Inhibitor of g-type lysozyme (pliG) in Escherichia coli [P76002]

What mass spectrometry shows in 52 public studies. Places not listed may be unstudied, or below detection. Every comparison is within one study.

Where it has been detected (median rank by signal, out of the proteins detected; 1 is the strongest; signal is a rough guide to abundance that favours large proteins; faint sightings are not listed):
  cultured cells (Escherichia coli with Escherichia phage hildybeyeler); rank 860 of 2400 (1 study)
  cultured cells; rank 860 of 1800 (45 studies, middle half 480 to 1100)
  cultured cells (Escherichia coli with Piromyces finnis); rank 870 of 1600 (1 study)
  cultured cells (Escherichia coli with Escherichia virus T7); rank 1800 of 2700 (1 study)
  biofilm; rank 1800 of 2600 (1 study)

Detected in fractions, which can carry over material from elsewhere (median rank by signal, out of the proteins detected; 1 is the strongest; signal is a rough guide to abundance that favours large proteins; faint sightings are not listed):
  cultured cells, soluble fraction; rank 150 of 2100 (1 study)
  cultured cells, membranes; rank 220 of 1300 (1 study)
  cultured cells, extracellular vesicles; rank 150 of 580 (1 study)
  culture medium (Escherichia phage lambda with Escherichia coli); rank 270 of 1500 (1 study)
  cultured cells, membrane vesicles, gradient fraction 10; rank 330 of 1100 (1 study)
  cultured cells, membrane vesicles; rank 430 of 1500 (1 study)

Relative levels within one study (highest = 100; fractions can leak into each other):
  fractions of cultured cells: membrane vesicles, gradient fraction 10 100, membrane vesicles 98, membrane vesicles, gradient fraction 11 86, membrane vesicles, gradient fraction 8 77, down to membrane vesicles, gradient fraction 3 18

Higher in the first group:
  Escherichia coli K-12 DH5α cells grown in M9LB medium; exponential phase vs lag phase: 1.6x (n=3)

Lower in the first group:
  uropathogenic Escherichia coli CFT073 cells grown in MOPS glucose minimal medium; fur ryhB double deletion vs wild type, anaerobic growth: 3.7x (n=3)
  Escherichia coli K-12 cells growing in LB; 90 min outgrowth vs stationary phase (0 min): 14x (n=2)
  Escherichia coli K-12 MG1655 cells grown in Gutnick minimal medium and nitrogen-starved for 24 h; hfq deletion vs wild type: 2x (n=3)
  Escherichia coli K-12 MG1655 cultures; lon E240K suppressor vs rnpA49 parent, both at 30 C: 1.5x (n=2)
  Escherichia coli K-12 MG1655 cultures; 5x rnpA49 amplification vs rnpA49 parent, both at 30 C: 1.4x (n=2)
  Escherichia coli K-12 MG1655 cultures; 5x rnpA49 amplification vs rnpA49 parent, both at 40 C: 1.6x (n=2)
  Escherichia coli BW25113 cells grown anaerobically in LB with nitrate; tusA deletion vs wild type: 2.6x (n=3)
  Escherichia coli BW25113 cells grown anaerobically in LB with nitrate; mnmA deletion vs wild type: 2.4x (n=3)
  Escherichia coli BW25113 cells grown in M9 minimal medium; glucose plus casamino acids vs glucose only, wild type: 3x (n=3)
  Escherichia coli BW25113 cells grown in M9 minimal medium; glucose plus casamino acids vs glucose only, argR deletion: 2.8x (n=3)
  Escherichia coli cells grown in M9 minimal medium; glucose plus casamino acids vs glucose only, strain LY177: 3.1x (n=3)
  Escherichia coli BW25113 cells grown in Mueller Hinton broth, exponential phase; tolC ybjP double deletion vs wild type, exponential phase: 2.8x (n=3)
  engineered E. coli strain MX203 cultures; 0.5 mM IPTG vs no IPTG, phaB plasmid: 2.6x (n=3)

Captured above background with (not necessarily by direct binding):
  soluble lysate of Escherichia coli on Ni-NTA columns; Resc4 pull-down vs column without bait: quantified only in Resc4 bait (n=2)